Rab33b RAB33B, member RAS oncogene family, Rattus norvegicus

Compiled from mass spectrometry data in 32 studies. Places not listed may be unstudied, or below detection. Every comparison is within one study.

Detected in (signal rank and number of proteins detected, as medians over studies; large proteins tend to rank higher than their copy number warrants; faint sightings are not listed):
primitive heart tube — no. 210 of 7100 (1 study)
heart primordium — no. 240 of 7200 (1 study)
Sertoli cells — no. 250 of 4400 (1 study)
cerebellum molecular layer — no. 590 of 5100 (1 study)
cerebellar white matter — no. 670 of 4900 (1 study)
spinal cord — no. 840 of 6700 (2 studies, 640 to 1000)
spermatocytes — no. 780 of 4300 (1 study)
frontal cortex — no. 1300 of 4800 (1 study)
hippocampus — no. 1900 of 8000 (3 studies, 69 to 3300)
heart — no. 1800 of 6400 (3 studies, 1700 to 4600)
spermatids — no. 1500 of 4200 (1 study)
INS-1E cells — no. 2700 of 10000 (1 study)
prostate — no. 1900 of 3900 (1 study)
cultured neuronal cells — no. 2500 of 6300 (1 study)
liver — no. 2200 of 4300 (4 studies, 1100 to 2500)
neurointermediate lobe of pituitary — no. 2800 of 7400 (2 studies, 2500 to 3100)
NR8383 cells — no. 2600 of 6000 (1 study)
medial amygdala — no. 2300 of 4500 (1 study)
cortical neurons — no. 2400 of 4700 (1 study)
trigeminal ganglion — no. 2400 of 4800 (1 study)
bone marrow mesenchymal stromal cells — no. 3300 of 7300 (1 study)
glomerulus — no. 3100 of 6200 (1 study)
submandibular gland — no. 2700 of 4700 (1 study)
kidney tubules — no. 3100 of 5900 (1 study)

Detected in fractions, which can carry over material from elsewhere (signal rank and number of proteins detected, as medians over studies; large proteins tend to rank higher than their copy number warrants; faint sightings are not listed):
brain, synaptic vesicles — no. 130 of 2300 (2 studies, 38 to 210)
liver, microsomes — no. 360 of 5400 (1 study)
INS-1E cells, membranes — no. 1300 of 9300 (1 study)
L6 myoblasts, membranes — no. 1200 of 6200 (1 study)

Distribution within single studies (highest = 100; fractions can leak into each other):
fractions of INS-1E cells: membranes 100, whole 41, nucleus 32, cytoplasm 17

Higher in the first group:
angiotumoroids of primary rat breast tumor cells co-cultured with adipose-derived microvascular fragments in low-attachment culture vs spheroids of rat adipose-derived microvascular fragments grown in low-attachment culture; angiotumoroid (tumor cells plus microvascular fragments) vs microvascular fragment spheroid: 3.2-fold (n=4)

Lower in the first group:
membrane-enriched fraction of rat L6 myoblast cell line differentiated into myotubes; 3 days of differentiation vs undifferentiated myoblasts: 1.5-fold (n=3)
membrane-enriched fraction of rat L6 myoblast cell line differentiated into myotubes; 7-day myotubes vs undifferentiated myoblasts: 1.7-fold (n=3)

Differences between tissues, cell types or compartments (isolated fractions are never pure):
Rattus norvegicus brain; synaptic vesicle fraction vs synaptosome fraction: 8.1-fold higher (n=3)
Rattus norvegicus INS-1E cells; cytoplasm vs total lysate: 3.2-fold lower (n=3)
Rattus norvegicus INS-1E cells; membrane fraction vs total lysate: 2-fold higher (n=3)